Title: UL141 Protein UL141 in Human cytomegalovirus

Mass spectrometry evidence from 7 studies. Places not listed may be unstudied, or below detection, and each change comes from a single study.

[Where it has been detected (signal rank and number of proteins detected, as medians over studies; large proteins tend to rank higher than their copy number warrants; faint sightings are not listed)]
  HFFF2 cells (Homo sapiens with Human betaherpesvirus 5)  rank 260 of 6800 (1 study)
  fibroblasts (Homo sapiens with human cytomegalovirus)  rank 730 of 6600 (1 study)
  HFFF-TERT fibroblasts (Homo sapiens with Human betaherpesvirus 5)  rank 1700 of 7000 (2 studies, 270 to 3100)
  fibroblasts (Homo sapiens with Human betaherpesvirus 5)  rank 2200 of 6900 (1 study)
  HFFF-TERT fibroblasts (Homo sapiens with human cytomegalovirus)  rank 4400 of 7300 (1 study)

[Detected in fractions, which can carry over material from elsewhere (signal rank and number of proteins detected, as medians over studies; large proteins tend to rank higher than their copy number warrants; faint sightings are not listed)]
  virions (Human betaherpesvirus 5 with Homo sapiens)  rank 37 of 1800 (1 study)
  HF-TERT fibroblasts, cell surface (Homo sapiens with human cytomegalovirus)  rank 100 of 1700 (1 study)